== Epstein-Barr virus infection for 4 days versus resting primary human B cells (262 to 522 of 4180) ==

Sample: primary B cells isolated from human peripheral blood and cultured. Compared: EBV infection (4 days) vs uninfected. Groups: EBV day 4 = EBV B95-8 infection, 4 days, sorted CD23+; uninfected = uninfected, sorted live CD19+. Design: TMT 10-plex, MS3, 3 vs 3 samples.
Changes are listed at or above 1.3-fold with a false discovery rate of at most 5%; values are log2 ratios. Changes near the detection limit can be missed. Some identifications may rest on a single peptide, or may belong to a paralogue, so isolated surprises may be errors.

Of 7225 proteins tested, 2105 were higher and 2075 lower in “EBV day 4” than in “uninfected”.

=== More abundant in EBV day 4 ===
POLR3G; +3.0, 3/3 agree
ACOT7; +3.0, 3/3 agree
CGREF1; +3.0, 2/2 agree
MCM7; +3.0, 3/3 agree
CHAF1A; +3.0, 3/3 agree
GIMAP6; +3.0, 3/3 agree
CENPK; +3.0, 3/3 agree
CHAC2; +3.0, 2/2 agree
SMC4; +3.0, 3/3 agree
CLSPN; +3.0, 3/3 agree
TIPIN; +2.9, 3/3 agree
MASTL; +2.9, 3/3 agree
CHI3L2; +2.9, 3/3 agree
CDC6; +2.9, 3/3 agree
PYCR1; +2.9, 3/3 agree
KIF14; +2.9, 3/3 agree
WDR62; +2.9, 2/2 agree
CCL3L1; +2.9, 2/2 agree
FASN; +2.9, 3/3 agree
AK4; +2.9, 3/3 agree
SMC2; +2.9, 3/3 agree
CEP55; +2.9, 3/3 agree
CENPF; +2.8, 3/3 agree
RAD51AP1; +2.8, 3/3 agree
IFIT1; +2.8, 3/3 agree
LDLR; +2.8, 3/3 agree
BLLF1 from Epstein-Barr virus; +2.8, 3/3 agree
BCL2L12; +2.8, 2/2 agree
BRCA1; +2.8, 3/3 agree
SGO2; +2.8, 3/3 agree
FAM111B; +2.8, 3/3 agree
RPL22L1; +2.8, 3/3 agree
gB from Epstein-Barr virus; +2.8, 2/2 agree
MCM2; +2.8, 3/3 agree
MTFR2; +2.8, 3/3 agree
PLIN2; +2.7, 3/3 agree
FRRS1; +2.7, 3/3 agree
CCDC167; +2.7, 3/3 agree
WDR76; +2.7, 3/3 agree
CDCA8; +2.7, 2/2 agree
BUB1B; +2.7, 3/3 agree
TIMELESS; +2.7, 3/3 agree
CENPI; +2.7, 3/3 agree
MCM6; +2.7, 3/3 agree
CENPM; +2.7, 3/3 agree
CIP2A; +2.7, 3/3 agree
UCHL1; +2.7, 3/3 agree
PTCD2; +2.7, 3/3 agree
SLC7A1; +2.6, 3/3 agree
CKAP2; +2.6, 3/3 agree
BKRF4 from Epstein-Barr virus; +2.6, 3/3 agree
PTMS; +2.6, 3/3 agree
P4HA2; +2.6, 2/2 agree
DPCD; +2.6, 3/3 agree
NCAPD3; +2.6, 3/3 agree
AIFM2; +2.6, 3/3 agree
LRRC58; +2.6, 3/3 agree
CD86; +2.6, 3/3 agree
BARD1; +2.6, 3/3 agree
NUSAP1; +2.6, 3/3 agree
CD300A; +2.6, 3/3 agree
PHF19; +2.5, 3/3 agree
GNAI1; +2.5, 2/2 agree
TRIP13; +2.5, 3/3 agree
POLA1; +2.5, 3/3 agree
FANCD2; +2.5, 3/3 agree
BZLF2 from Epstein-Barr virus; +2.5, 2/2 agree
POLA2; +2.5, 3/3 agree
MOV10; +2.5, 3/3 agree
PSMB5; +2.5, 3/3 agree
TFRC; +2.5, 3/3 agree
LAMP3; +2.5, 3/3 agree
CKS1B; +2.5, 3/3 agree
PHGDH; +2.5, 3/3 agree
EZH2; +2.5, 3/3 agree
IFI44; +2.5, 3/3 agree
ASNS; +2.5, 3/3 agree
COA7; +2.5, 3/3 agree
CENPE; +2.5, 3/3 agree
POMP; +2.5, 3/3 agree
PSMB6; +2.5, 3/3 agree
SPN; +2.5, 3/3 agree
PRIM2; +2.5, 3/3 agree
UBAP2; +2.5, 3/3 agree
CENPU; +2.5, 3/3 agree
SPDL1; +2.4, 3/3 agree
ALDH1L2; +2.4, 3/3 agree
PRIM1; +2.4, 3/3 agree
P2RY11; +2.4, 2/2 agree
SCARF1; +2.4, 3/3 agree
NCAPG2; +2.4, 3/3 agree
BNRF1 from Epstein-Barr virus; +2.4, 3/3 agree
CHTF18; +2.4, 3/3 agree
SPATS2L; +2.4, 3/3 agree
PLSCR1; +2.4, 3/3 agree
SPINT1; +2.4, 3/3 agree
NEDD4; +2.4, 3/3 agree
NRGN; +2.4, 3/3 agree
LCMT2; +2.3, 3/3 agree
PIR; +2.3, 3/3 agree
POLE; +2.3, 3/3 agree
ISG15; +2.3, 3/3 agree
MX1; +2.3, 3/3 agree
CHCHD5; +2.3, 2/2 agree
IL18R1; +2.3, 2/2 agree
DESI1; +2.3, 3/3 agree
ING2; +2.3, 3/3 agree
CENPN; +2.3, 2/2 agree
SLC25A17; +2.3, 3/3 agree
STMN1; +2.3, 3/3 agree
AIF1; +2.3, 3/3 agree
NCAPH2; +2.3, 3/3 agree
ITGAV; +2.3, 3/3 agree
UST; +2.3, 2/2 agree
CYP51A1; +2.3, 3/3 agree
GSDME; +2.3, 3/3 agree
PAAT; +2.3, 2/2 agree
SLC38A1; +2.3, 3/3 agree
MCM3; +2.3, 3/3 agree
HIC1; +2.3, 2/2 agree
SH3RF3; +2.2, 2/2 agree
LGMN; +2.2, 3/3 agree
HMGCS1; +2.2, 3/3 agree
BRIP1; +2.2, 3/3 agree
MCM10; +2.2, 3/3 agree
KNTC1; +2.2, 3/3 agree
HASPIN; +2.2, 3/3 agree
PRMT3; +2.2, 3/3 agree
ECT2; +2.2, 2/2 agree
PYCR2; +2.2, 3/3 agree

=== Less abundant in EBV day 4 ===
PLEKHG1; -1.9, 3/3 agree
PDP1; -1.9, 3/3 agree
MICAL3; -1.9, 3/3 agree
GALT; -1.8, 3/3 agree
PLEKHA1; -1.8, 3/3 agree
ALDH9A1; -1.8, 3/3 agree
ABAT; -1.8, 3/3 agree
RNASE6; -1.8, 3/3 agree
H2BC18; -1.8, 3/3 agree
MAP2K3; -1.8, 3/3 agree
H2BC26; -1.8, 3/3 agree
SCRN1; -1.8, 3/3 agree
H2AC21; -1.8, 3/3 agree
VMAC; -1.8, 2/2 agree
CYBB; -1.8, 3/3 agree
SH3BGRL3; -1.8, 3/3 agree
ITPRIP; -1.8, 3/3 agree
CD37; -1.8, 3/3 agree
TSPO; -1.8, 3/3 agree
LTA4H; -1.8, 3/3 agree
PLEKHA2; -1.8, 3/3 agree
PDPR; -1.8, 3/3 agree
BIN2; -1.8, 3/3 agree
ITGA2B; -1.8, 2/2 agree
CHMP1B; -1.8, 3/3 agree
TES; -1.8, 3/3 agree
GNB5; -1.8, 2/2 agree
PCIF1; -1.8, 3/3 agree
TCEAL5; -1.8, 3/3 agree
KLHL36; -1.8, 3/3 agree
GSTM2; -1.8, 2/2 agree
RGS19; -1.8, 3/3 agree
KRCC1; -1.8, 2/2 agree
GGPS1; -1.8, 3/3 agree
HMGA1; -1.8, 3/3 agree
CD1C; -1.7, 3/3 agree
DGUOK; -1.7, 3/3 agree
CEMIP2; -1.7, 3/3 agree
WDR37; -1.7, 3/3 agree
EPB41; -1.7, 3/3 agree
NTHL1; -1.7, 2/2 agree
RIPOR2; -1.7, 3/3 agree
RIT1; -1.7, 2/2 agree
CHKB; -1.7, 3/3 agree
CD6; -1.7, 2/2 agree
ARHGAP24; -1.7, 3/3 agree
RMDN2; -1.7, 3/3 agree
LIMD2; -1.7, 3/3 agree
MAP2K6; -1.7, 3/3 agree
TMA7; -1.7, 3/3 agree
PTPRC; -1.7, 3/3 agree
POC1B; -1.7, 3/3 agree
ACSF2; -1.7, 3/3 agree
H2AX; -1.7, 3/3 agree
POLI; -1.7, 2/2 agree
SYTL1; -1.7, 3/3 agree
SARAF; -1.7, 3/3 agree
B3GLCT; -1.7, 3/3 agree
TRAF3IP3; -1.7, 3/3 agree
RUNX1; -1.7, 3/3 agree
HDDC3; -1.6, 3/3 agree
FBLN1; -1.6, 2/2 agree
CEP57; -1.6, 3/3 agree
ABCB1; -1.6, 3/3 agree
GLYR1; -1.6, 3/3 agree
CYBC1; -1.6, 3/3 agree
CNTROB; -1.6, 3/3 agree
C19orf53; -1.6, 3/3 agree
PDLIM2; -1.6, 3/3 agree
SLC25A42; -1.6, 2/2 agree
EML4; -1.6, 3/3 agree
NAIF1; -1.6, 2/2 agree
CAT; -1.6, 3/3 agree
IFRD1; -1.6, 3/3 agree
ZSCAN26; -1.6, 3/3 agree
TOR1AIP1; -1.6, 3/3 agree
GSN; -1.6, 3/3 agree
GPSM3; -1.6, 2/2 agree
VEZF1; -1.6, 3/3 agree
ETFRF1; -1.6, 2/2 agree
PHC3; -1.6, 3/3 agree
ING1; -1.6, 3/3 agree
NSMCE3; -1.6, 3/3 agree
HECA; -1.6, 3/3 agree
ZNF446; -1.6, 3/3 agree
SH3BGRL; -1.6, 3/3 agree
TGFBR2; -1.6, 3/3 agree
OPA3; -1.6, 3/3 agree
ATP2A3; -1.6, 3/3 agree
CMAS; -1.6, 3/3 agree
SYK; -1.6, 3/3 agree
KIAA1191; -1.6, 3/3 agree
CYRIA; -1.6, 2/2 agree
RASA3; -1.6, 3/3 agree
FCHSD1; -1.6, 3/3 agree
DOCK11; -1.6, 3/3 agree
H4C1; -1.6, 3/3 agree
EBF1; -1.6, 3/3 agree
ATM; -1.6, 3/3 agree
GLUD1; -1.6, 3/3 agree
ARB2A; -1.6, 2/2 agree
ARHGEF18; -1.6, 3/3 agree
ZNF414; -1.6, 3/3 agree
CRYZ; -1.6, 3/3 agree
FAM169A; -1.6, 3/3 agree
ENGASE; -1.6, 3/3 agree
CLYBL; -1.6, 3/3 agree
RTCA; -1.6, 3/3 agree
LAGE3; -1.6, 3/3 agree
TERF1; -1.6, 3/3 agree
KLF3; -1.6, 2/2 agree
MOB3B; -1.6, 3/3 agree
H6PD; -1.6, 3/3 agree
DCPS; -1.5, 3/3 agree
H3C1; -1.5, 3/3 agree
VIM; -1.5, 3/3 agree
CENPC; -1.5, 3/3 agree
GATD3; -1.5, 3/3 agree
SPI1; -1.5, 3/3 agree
CEP135; -1.5, 3/3 agree
PAX5; -1.5, 3/3 agree
SNAPIN; -1.5, 2/2 agree
THAP1; -1.5, 2/2 agree
P2RY10; -1.5, 2/2 agree
RCSD1; -1.5, 3/3 agree
PRKCB; -1.5, 3/3 agree
CGGBP1; -1.5, 3/3 agree
PLEC; -1.5, 3/3 agree
PACS1; -1.5, 3/3 agree
GPX1; -1.5, 3/3 agree
PITPNM1; -1.5, 3/3 agree